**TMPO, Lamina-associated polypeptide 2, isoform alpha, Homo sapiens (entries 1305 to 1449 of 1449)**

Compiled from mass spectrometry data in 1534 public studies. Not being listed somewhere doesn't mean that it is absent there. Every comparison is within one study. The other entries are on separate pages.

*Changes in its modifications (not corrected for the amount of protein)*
  S310 phosphorylation (P42166): human cardiac myocytes (HCM) in culture; 10% serum (10 min) vs untreated: 4.2-fold higher (n=4)
  S310 phosphorylation (P42166): human DLD-1 cells; 10% serum (10 min) vs untreated: 3.4-fold higher (n=4)
  S310 phosphorylation (P42166): human MCF-7 breast cancer cells; FGF4 (1 h) vs untreated: 3.7-fold higher (n=3)
  S310 phosphorylation (P42166): human ML-1 cells; 10% serum (10 min) vs untreated: 2.4-fold higher (n=4)
  S310 phosphorylation (P42166): human skin-derived mast cells cultured from skin; SCF (8 min) vs untreated: quantified only in SCF 8 min (n=3)
  S310 phosphorylation (P42166): human SW-480 colorectal adenocarcinoma cells; LB-100 (4 µM, 12 h) vs untreated: 2-fold higher (n=4)
  S351 phosphorylation (P42166): human 5637 bladder cancer cells; hypoxia and glucose deprivation vs normoxia and glucose-replete: 4.2-fold lower (n=3)
  S351 phosphorylation (P42166): human BE(2)-C MYCN-amplified neuroblastoma cells; vincristine vs untreated: 1.9-fold higher (n=3)
  S351 phosphorylation (P42166): FACS-sorted erythroid cells from in vitro differentiation of human CD34+ hematopoietic stem and progenitor cells; orthochromatic stage vs polychromatophilic stage: 2.1-fold lower (n=4)
  S351 phosphorylation (P42166): human NCI-H358 lung cancer cells; MRTX1257 (24 h) vs DMSO: 1.4-fold lower (n=4)
  S351 phosphorylation (P42166): human foreskin fibroblast HFF-1 cells; monkeypox virus infection (12 h) vs mock: 1.5-fold lower (n=5)
  S351 phosphorylation (P42166): human foreskin fibroblast HFF-1 cells; monkeypox virus infection (24 h) vs mock: 1.7-fold lower (n=5)
  S351 phosphorylation (P42166): human MIA PaCa-2 pancreatic cancer cells; MRTX1257 (24 h) vs DMSO: 2-fold lower (n=4)
  S351 phosphorylation (P42166): human OVCAR5 ovarian cancer cells; cisplatin for 24 h vs untreated, V5-CT45 cells: 1.7-fold lower (n=4)
  S351 phosphorylation (P42166): human PANC-1 pancreatic carcinoma cells; vvDD-IL2 vaccinia virus infection vs mock: 1.5-fold lower (n=4)
  S351 phosphorylation (P42166): human RPE1 epithelial cells; DYRK1B-SFB overexpression (doxycycline, 36 h) vs DYRK1B control line: 2.5-fold lower (n=2)
  S351 phosphorylation (P42166): human RPE-1 retinal pigment epithelial cells; DYRK1A(WT)-SFB overexpression vs parental: 4-fold lower (n=4)
  S351 phosphorylation (P42166): human RPE-1 retinal pigment epithelial cells; kinase-dead DYRK1A(K188R)-SFB vs wild-type DYRK1A-SFB overexpression: 3.8-fold higher (n=4)
  S351 phosphorylation (P42166): human pluripotent stem cells differentiating into cerebral organoids; 8 days vs 0 min of differentiation: 1.3-fold lower (n=4)
  S351 phosphorylation (P42166): human SW-480 colorectal adenocarcinoma cells; LB-100 (4 µM, 12 h) vs untreated: 1.9-fold higher (n=4)
  S351 phosphorylation (P42166): human SW837 colorectal cancer cells; MRTX1257 (72 h) vs DMSO: 2-fold lower (n=4)
  S351 phosphorylation (P42166): human U251 glioblastoma cells; 10 µM ALGERNON (72 h) vs untreated: 2-fold higher (n=4)
  S354 phosphorylation (P42166): human BE(2)-C MYCN-amplified neuroblastoma cells; MitoQ vs untreated: 3.9-fold higher (n=3)
  S354 phosphorylation (P42167): human BL-2 Burkitt lymphoma cells; 30 min anti-IgM stimulation vs unstimulated, both with DMSO solvent: 2.4-fold lower (n=2)
  S354 phosphorylation (P42166): human cardiac myocytes (HCM) in culture; 10% serum (10 min) vs untreated: 11-fold higher (n=4)
  S354 phosphorylation (P42166): human DLD-1 cells; 10% serum (10 min) vs untreated: 7.4-fold higher (n=4)
  S354 phosphorylation (P42166): human ML-1 cells; 10% serum (10 min) vs untreated: 3.8-fold higher (n=4)
  S354 phosphorylation (P42166): human OVCAR5 ovarian cancer cells; cisplatin for 24 h vs untreated, V5 control cells: 2.1-fold lower (n=4)
  S354 phosphorylation (P42166): human OVCAR5 ovarian cancer cells; cisplatin for 24 h vs untreated, V5-CT45 cells: 3.5-fold lower (n=4)
  S354 phosphorylation (P42166): human retinal pigment epithelial cells; okadaic acid vs untreated: 1.4-fold higher (n=3)
  S354 phosphorylation (P42166): human U937 cells (control clones); TNF (3 h) vs DMSO vehicle: 4.7-fold higher (n=7)
  S354 phosphorylation (P42166): human U937 cells (control clones); TNF plus Smac mimetic plus IDN-6556 vs TNF plus Smac mimetic (3 h): 6.7-fold lower (n=7)
  S362 phosphorylation (P42167): human OVCAR5 ovarian cancer cells; cisplatin for 24 h vs untreated, V5 control cells: quantified only in V5 cisplatin 24h (n=4)
  S378 phosphorylation (P42167): human BL-2 Burkitt lymphoma cells; 30 min anti-IgM stimulation vs unstimulated, both with DMSO solvent: 1.8-fold lower (n=2)
  S378 phosphorylation (P42167): human HCT116 cells; Salmonella infection (2 h) vs uninfected: 1.7-fold lower (n=3)
  S378 phosphorylation (P42167): human HCT116 cells; Salmonella infection for 2 h vs 30 min: 1.6-fold lower (n=3)
  S385 phosphorylation (P42167): human 5637 bladder cancer cells; hypoxia and glucose deprivation vs normoxia and glucose-replete: quantified only in 5637 normoxia (n=3)
  S385 phosphorylation (P42167): human MCF-7 breast cancer cells; FGF4 (1 h) vs untreated: 2.9-fold higher (n=3)
  S385 phosphorylation (P42167): human MM.1S multiple myeloma cells; 18 nM carfilzomib (24 h) vs DMSO: 5.8-fold lower (n=3)
  S385 phosphorylation (P42167): human OVCAR5 ovarian cancer cells; cisplatin for 24 h vs untreated, V5-CT45 cells: 2.8-fold lower (n=4)
  S385 phosphorylation (P42167): human retinal pigment epithelial cells; USP7 inhibitor (2 h) vs untreated: 3.7-fold lower (n=3)
  S385 phosphorylation (P42167): human retinal pigment epithelial cells; USP7 inhibitor (4 h) vs untreated: 3.2-fold lower (n=2)
  S385 phosphorylation (P42167): human retinal pigment epithelial cells; okadaic acid vs untreated: 1.4-fold lower (n=3)
  S385 phosphorylation (P42167): human RPE1 epithelial cells; DYRK1B-SFB overexpression (doxycycline, 36 h) vs DYRK1B control line: 1.8-fold higher (n=2)
  S385 phosphorylation (P42167): human RPE-1 retinal pigment epithelial cells; DYRK1A(WT)-SFB overexpression vs parental: 2.3-fold lower (n=4)
  S385 phosphorylation (P42167): human RPE-1 retinal pigment epithelial cells; kinase-dead DYRK1A(K188R)-SFB vs wild-type DYRK1A-SFB overexpression: 1.6-fold higher (n=4)
  S385 phosphorylation (P42167): human U251 glioblastoma cells; 10 µM ALGERNON (72 h) vs untreated: 1.6-fold higher (n=4)
  S387 phosphorylation (P42167): human RPE1 epithelial cells; DYRK1B-SFB overexpression (doxycycline, 36 h) vs DYRK1B control line: 3.7-fold higher (n=2)
  S388 and/or Y390 phosphorylation (P42167): human RPE1 epithelial cells; DYRK1B-SFB overexpression (doxycycline, 36 h) vs DYRK1B control line: 1.5-fold higher (n=2)
  S424 phosphorylation (P42166): human A549 cells; HBSS starvation (1 h) vs fed DMEM: 2.3-fold lower (n=6)
  S424 phosphorylation (P42166): human BL-2 Burkitt lymphoma cells; 30 min anti-IgM stimulation vs unstimulated, both with DMSO solvent: 2.9-fold lower (n=2)
  S424 phosphorylation (P42166): human HCT116 cells; Salmonella infection (30 min) vs uninfected: 2.1-fold lower (n=3)
  S424 phosphorylation (P42166): human HCT116 cells; Salmonella infection (2 h) vs uninfected: 2.5-fold lower (n=3)
  S424 phosphorylation (P42166): human MIA PaCa-2 pancreatic cancer cells; MRTX1257 (24 h) vs DMSO: 2.4-fold lower (n=4)
  S424 phosphorylation (P42166): human PANC-1 pancreatic carcinoma cells; vvDD-IL2 vaccinia virus infection vs mock: 1.6-fold lower (n=4)
  S424 phosphorylation (P42166): human retinal pigment epithelial cells; USP7 inhibitor (4 h) vs untreated: 1.3-fold higher (n=2)
  S424 phosphorylation (P42166): human retinal pigment epithelial cells; okadaic acid vs untreated: 1.5-fold lower (n=3)
  S424 phosphorylation (P42166): human RPE1 epithelial cells; DYRK1B-SFB overexpression (doxycycline, 36 h) vs DYRK1B control line: 7.2-fold lower (n=2)
  S424 phosphorylation (P42166): human RPE-1 retinal pigment epithelial cells; DYRK1A(WT)-SFB overexpression vs parental: 2.6-fold lower (n=4)
  S424 phosphorylation (P42166): human RPE-1 retinal pigment epithelial cells; kinase-dead DYRK1A(K188R)-SFB vs wild-type DYRK1A-SFB overexpression: 2.6-fold higher (n=4)
  S424 phosphorylation (P42166): human pluripotent stem cells differentiating into cerebral organoids; 8 days vs 0 min of differentiation: 1.3-fold lower (n=4)
  S424 phosphorylation (P42166): human SW-480 colorectal adenocarcinoma cells; LB-100 (4 µM, 12 h) vs untreated: 2.1-fold higher (n=4)
  S424 phosphorylation (P42166): human SW837 colorectal cancer cells; MRTX1257 (72 h) vs DMSO: 1.8-fold lower (n=4)
  S433 phosphorylation (P42166): human NCI-H358 lung cancer cells; MRTX1257 (24 h) vs DMSO: 2-fold lower (n=4)
  S433 phosphorylation (P42166): human NCI-H358 lung cancer cells; MRTX1257 (72 h) vs DMSO: 2.1-fold lower (n=4)
  S433 phosphorylation (P42166): human retinal pigment epithelial cells; okadaic acid vs untreated: 4.2-fold higher (n=3)
  S436 phosphorylation (P42166): human retinal pigment epithelial cells; USP7 inhibitor (2 h) vs untreated: 1.8-fold higher (n=3)
  S436 phosphorylation (P42166): human retinal pigment epithelial cells; USP7 inhibitor (4 h) vs untreated: 1.8-fold higher (n=2)
  S436 phosphorylation (P42166): human retinal pigment epithelial cells; okadaic acid vs untreated: 1.5-fold higher (n=3)
  S442 phosphorylation (P42166): human PANC-1 pancreatic carcinoma cells; vvDD-IL2 vaccinia virus infection vs mock: 1.6-fold lower (n=4)
  S442 phosphorylation (P42166): human retinal pigment epithelial cells; USP7 inhibitor (2 h) vs untreated: 1.5-fold lower (n=3)
  S442 phosphorylation (P42166): human retinal pigment epithelial cells; okadaic acid vs untreated: 3.5-fold higher (n=3)
  S444 phosphorylation (P42166): human HepG2 cells; 10% serum (10 min) vs untreated: 47-fold lower (n=4)
  S59 phosphorylation (P42166): human PANC-1 pancreatic carcinoma cells; vvDD-IL2 vaccinia virus infection vs mock: 1.9-fold higher (n=4)
  S66 phosphorylation (P42166): human 5637 bladder cancer cells; hypoxia and glucose deprivation vs normoxia and glucose-replete: 2-fold lower (n=3)
  S66 phosphorylation (P42166): mononuclear cells from acute myeloid leukemia patient blood, snap-frozen; overnight delay vs direct processing, both snap-frozen: 6-fold lower (n=2)
  S66 phosphorylation (P42166): human MIA PaCa-2 pancreatic cancer cells; MRTX1257 (24 h) vs DMSO: 1.3-fold higher (n=4)
  S66 phosphorylation (P42166): human retinal pigment epithelial cells; okadaic acid vs untreated: 1.5-fold lower (n=3)
  S66 phosphorylation (P42167): differentiated human SGBS adipocytes at day 12; 2 µM rosiglitazone vs solvent control: 4.8-fold lower (n=4)
  S66 phosphorylation (P42167): differentiated human SGBS adipocytes at day 12 vs human SGBS preadipocytes; differentiated adipocytes (solvent) vs preadipocytes: 10-fold higher (n=4)
  S66 phosphorylation (P42166): human SW-480 colorectal adenocarcinoma cells; LB-100 (4 µM, 12 h) vs untreated: 1.6-fold lower (n=4)
  S66 phosphorylation (G5E972): human U2OS cells; longdaysin (10 µM, 48 h) vs DMSO: 4.5-fold higher (n=3)
  S66 phosphorylation (G5E972): human U2OS cells; roscovitine (10 µM, 48 h) vs DMSO: 4.5-fold higher (n=3)
  S67 phosphorylation (P42166): mononuclear cells from acute myeloid leukemia patient blood, snap-frozen; overnight delay vs direct processing, both snap-frozen: 5.9-fold lower (n=2)
  S67 phosphorylation (P42166): human MDA-MB-231 breast cancer cells; PPP1R9B knockout vs parental cells: 2.7-fold higher (n=3)
  S67 phosphorylation (P42167): primary human monocyte-derived macrophages differentiated in vitro from blood CD14+ monocytes; M2a (M-CSF, then IL-4 and IL-13) vs M1 (GM-CSF, then LPS and IFN-γ): 5.9-fold lower (n=4)
  S67 phosphorylation (P42167): differentiated human SGBS adipocytes at day 12; 2 µM rosiglitazone vs solvent control: 5.3-fold lower (n=4)
  S67 phosphorylation (P42167): differentiated human SGBS adipocytes at day 12 vs human SGBS preadipocytes; differentiated adipocytes (solvent) vs preadipocytes: 11-fold higher (n=4)
  S67 phosphorylation (P42166): human SW-480 colorectal adenocarcinoma cells; LB-100 (4 µM, 12 h) vs untreated: 1.5-fold lower (n=4)
  S79 phosphorylation (P42167): human 59M ovarian cancer cells; CT45 siRNA vs control siRNA, untreated: 2.9-fold higher (n=4)
  T154 phosphorylation (P42166): human BL-2 Burkitt lymphoma cells; 30 min anti-IgM stimulation vs unstimulated, both with DMSO solvent: 1.6-fold lower (n=2)
  T154 phosphorylation (P42166): human foreskin fibroblast HFF-1 cells; monkeypox virus infection (24 h) vs mock: 2.7-fold lower (n=5)
  T160 phosphorylation (P42166): human A549-ACE2 cells; SARS-CoV-2 infection (24 h) vs mock: 1.9-fold lower (n=3)
  T160 phosphorylation (P42166): human BL-2 Burkitt lymphoma cells; 30 min anti-IgM stimulation vs unstimulated, both with DMSO solvent: 1.7-fold lower (n=2)
  T160 phosphorylation (P42166): human foreskin fibroblast HFF-1 cells; monkeypox virus infection (24 h) vs mock: 5.1-fold lower (n=5)
  T160 phosphorylation (P42166): human MDA-MB-231 breast cancer cells; 500 nM HSND80 (24 h) vs DMSO: 3.2-fold higher (n=4)
  T160 phosphorylation (P42167): human pancreatic ductal adenocarcinoma cells; copanlisib (24 h) vs vehicle control (24 h): 2.1-fold higher (n=3)
  T160 phosphorylation (P42167): human pancreatic ductal adenocarcinoma cells; copanlisib plus subasumstat (24 h) vs vehicle control (24 h): 2.1-fold higher (n=3)
  T160 phosphorylation (P42166): human retinal pigment epithelial cells; USP7 inhibitor (2 h) vs untreated: 1.4-fold lower (n=3)
  T160 phosphorylation (P42166): human retinal pigment epithelial cells; USP7 inhibitor (4 h) vs untreated: 1.3-fold lower (n=2)
  T160 phosphorylation (P42166): human retinal pigment epithelial cells; okadaic acid vs untreated: 1.3-fold higher (n=3)
  T160 phosphorylation (P42167): human RPE-1 retinal pigment epithelial cells; kinase-dead DYRK1A(K188R)-SFB vs wild-type DYRK1A-SFB overexpression: 1.4-fold lower (n=4)
  T160 phosphorylation (P42167): differentiated human SGBS adipocytes at day 12; 2 µM rosiglitazone vs solvent control: 7.3-fold lower (n=4)
  T160 phosphorylation (P42167): differentiated human SGBS adipocytes at day 12 vs human SGBS preadipocytes; differentiated adipocytes (solvent) vs preadipocytes: 3.7-fold higher (n=4)
  T160 phosphorylation (P42167): human pluripotent stem cells differentiating into cerebral organoids; 4 days vs 0 min of differentiation: 1.7-fold higher (n=4)
  T160 phosphorylation (P42167): human pluripotent stem cells differentiating into cerebral organoids; 8 days vs 0 min of differentiation: 2.1-fold higher (n=4)
  T160 phosphorylation (P42166): human SW837 colorectal cancer cells; MRTX1257 (24 h) vs DMSO: 1.3-fold higher (n=4)
  T160 phosphorylation (P42166): human U251 glioblastoma cells; 10 µM ALGERNON (72 h) vs untreated: 2.4-fold lower (n=4)
  T208 phosphorylation (P42167): human Jurkat T cells; activation for 18 h vs unstimulated: 1.7-fold higher (n=3)
  T208 phosphorylation (P42167): human OVCAR-8 ovarian cancer cells; brigatinib (2.5 µM, 1 h) vs untreated: 2.2-fold lower (n=3)
  T208 phosphorylation (P42167): human SW-480 colorectal adenocarcinoma cells; LB-100 (4 µM, 12 h) vs untreated: 2.3-fold higher (n=4)
  T211 phosphorylation (P42167): human OVCAR-8 ovarian cancer cells; brigatinib (2.5 µM, 1 h) vs untreated: 3.1-fold lower (n=3)
  T251 phosphorylation (P42167): human retinal pigment epithelial cells; USP7 inhibitor (4 h) vs untreated: 1.5-fold higher (n=2)
  T251 phosphorylation (P42167): human retinal pigment epithelial cells; okadaic acid vs untreated: 2.4-fold higher (n=3)
  T26 phosphorylation (P42166): human ML-1 cells; 10% serum (10 min) vs untreated: 4.1-fold higher (n=4)
  T307 phosphorylation (P42166): human SW837 colorectal cancer cells; MRTX1257 (72 h) vs DMSO: 1.4-fold lower (n=4)
  T335 phosphorylation (P42167): human BL-2 Burkitt lymphoma cells; 30 min anti-IgM stimulation vs unstimulated, both with DMSO solvent: 2.3-fold lower (n=2)
  T355 phosphorylation (P42167): human ACHN kidney cancer cells with RICTOR shRNA; ionizing irradiation vs not irradiated, RICTOR knockdown: 3.3-fold lower (n=4)
  T355 phosphorylation (P42167): human BL-2 Burkitt lymphoma cells; 30 min anti-IgM stimulation vs unstimulated, both with DMSO solvent: 2.6-fold lower (n=2)
  T355 phosphorylation (P42167): human PANC-1 pancreatic carcinoma cells; vvDD-IL2 vaccinia virus infection vs mock: 1.4-fold lower (n=4)
  T355 phosphorylation (P42167): human RPE1 epithelial cells; DYRK1B-SFB overexpression (doxycycline, 36 h) vs DYRK1B control line: 1.7-fold lower (n=2)
  T355 phosphorylation (P42167): human RPE-1 retinal pigment epithelial cells; DYRK1A(WT)-SFB overexpression vs parental: 2.1-fold lower (n=4)
  T355 phosphorylation (P42167): human RPE-1 retinal pigment epithelial cells; kinase-dead DYRK1A(K188R)-SFB vs wild-type DYRK1A-SFB overexpression: 1.8-fold higher (n=4)
  T355 phosphorylation (P42167): human SW-480 colorectal adenocarcinoma cells; LB-100 (4 µM, 12 h) vs untreated: 3.2-fold higher (n=4)
  T74 phosphorylation (P42166): human A549 cells; HBSS starvation (1 h) vs fed DMEM: 1.5-fold higher (n=6)
  T74 phosphorylation (P42166): human A549-ACE2 cells; SARS-CoV-2 infection (24 h) vs mock: 19-fold lower (n=3)
  T74 phosphorylation (P42166): FACS-sorted erythroid cells from in vitro differentiation of human CD34+ hematopoietic stem and progenitor cells; orthochromatic stage vs polychromatophilic stage: 2.4-fold higher (n=4)
  T74 phosphorylation (P42166): human HCT116 cells; Salmonella infection (30 min) vs uninfected: 1.6-fold lower (n=3)
  T74 phosphorylation (P42166): left ventricle myocardium of adult humans; advanced heart failure vs non-failing control: 1.7-fold higher (n=8)
  T74 phosphorylation (P42166): mononuclear cells from acute myeloid leukemia patient blood, snap-frozen; overnight delay vs direct processing, both snap-frozen: 4-fold lower (n=2)
  T74 phosphorylation (P42166): human MDA-MB-231 breast cancer cells; 500 nM HSND80 (4 h) vs DMSO: 2.3-fold lower (n=4)
  T74 phosphorylation (P42166): human OE19 oesophageal adenocarcinoma cells; lapatinib (24 h) vs DMSO: 2.1-fold higher (n=3)
  T74 phosphorylation (P42167): human RPE-1 retinal pigment epithelial cells; DYRK1A(WT)-SFB overexpression vs parental: 2-fold lower (n=4)
  T74 phosphorylation (P42167): human RPE-1 retinal pigment epithelial cells; kinase-dead DYRK1A(K188R)-SFB vs wild-type DYRK1A-SFB overexpression: 1.5-fold higher (n=4)
  T74 phosphorylation (P42167): differentiated human SGBS adipocytes at day 12; 2 µM rosiglitazone vs solvent control: 16-fold lower (n=4)
  T74 phosphorylation (P42167): differentiated human SGBS adipocytes at day 12 vs human SGBS preadipocytes; differentiated adipocytes (solvent) vs preadipocytes: 6.7-fold higher (n=4)
  T74 phosphorylation (P42166): human pluripotent stem cells differentiating into cerebral organoids; 4 days vs 0 min of differentiation: 2.2-fold higher (n=4)
  T74 phosphorylation (P42166): human pluripotent stem cells differentiating into cerebral organoids; 8 days vs 0 min of differentiation: 3.5-fold higher (n=4)
  T74 phosphorylation (P42166): human SW837 colorectal cancer cells; MRTX1257 (24 h) vs DMSO: 1.6-fold higher (n=4)
  T74 phosphorylation (P42166): human SW837 colorectal cancer cells; MRTX1257 (72 h) vs DMSO: 1.4-fold higher (n=4)
  T74 phosphorylation (P42166): human U251 glioblastoma cells; 10 µM ALGERNON (72 h) vs untreated: 6.9-fold lower (n=4)
  T74 phosphorylation (G5E972): human U2OS cells; longdaysin (10 µM, 48 h) vs DMSO: 4.7-fold higher (n=3)
  T74 phosphorylation (G5E972): human U2OS cells; SP600125 (10 µM, 48 h) vs DMSO: 1.5-fold higher (n=3)
  T74 phosphorylation (G5E972): human U2OS cells; roscovitine (10 µM, 48 h) vs DMSO: 4.3-fold higher (n=3)
  Y183 phosphorylation (P42167): human BL-2 Burkitt lymphoma cells; 30 min anti-IgM stimulation vs unstimulated, both with DMSO solvent: 1.3-fold lower (n=2)